Title: Metabolites detected in untreated human HaCaT keratinocytes after one week in culture

HaCaT is a spontaneously immortalized human keratinocyte line, widely used as a stand-in for epidermal skin cells. These are the untreated control cells from a study of graphene-related nanomaterials. They were grown in DMEM with fetal bovine serum and subcultured weekly alongside cells exposed to graphene oxide or few-layer graphene. Cell pellets were extracted with organic solvent and analysed by negative-mode UHPLC-MS, and features were identified by matching accurate mass and retention time to reference standards.

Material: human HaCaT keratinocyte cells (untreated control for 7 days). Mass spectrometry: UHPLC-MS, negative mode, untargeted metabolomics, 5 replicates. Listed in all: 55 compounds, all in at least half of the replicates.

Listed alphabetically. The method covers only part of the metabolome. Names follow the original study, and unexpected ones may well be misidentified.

2-Oxoglutaric acid
2-Phosphoglyceric acid
3-Hydroxyglutaric acid
5-Methyltetrahydrofolic acid
Acetylglycine
ADP
ADP-glucose
AMP
Asparagine
Aspartic acid
ATP
cis-Aconitic acid
CMP
Coenzyme A
CTP
Cytidine
D-Lactic acid
Deoxyguanosine
dGTP
FAD
Folic acid — detected in 4 of 5
Fructose 1,6-bisphosphate — detected in 3 of 5
Fumaric acid
GDP
Glucose
Glucose 6-phosphate
Glutamine
Glutathione
Glutathione disulfide
GTP
Guanosine
Hydroxyphenyllactic acid
Inosine
Leucine
Lysine
Malic acid
Methionine
NAD+
NADH
NADP+
NADPH
Pantothenic acid
Phenylalanine
Pyroglutamic acid
Ribose 5-phosphate
Ribulose
S-Adenosylhomocysteine
Sorbitol
Succinic acid
Tryptophan
Tyrosine
UDP-glucose
UMP
Uracil
Xanthosine

The panel centres on central carbon and energy metabolism: glycolytic and pentose phosphate intermediates, tricarboxylic acid cycle acids (2-oxoglutarate, cis-aconitate, succinate, fumarate, malate), adenine and guanine nucleotides, and redox cofactors such as NAD+, NADH, NADP+, NADPH, FAD, and reduced and oxidized glutathione. Because identification was limited to compounds in the reference standard mixtures, the list is a targeted selection rather than a full inventory of the cells' metabolites. Some compounds, such as folic acid, glucose and several amino acids, are also present in the culture medium, so their intracellular levels partly reflect uptake.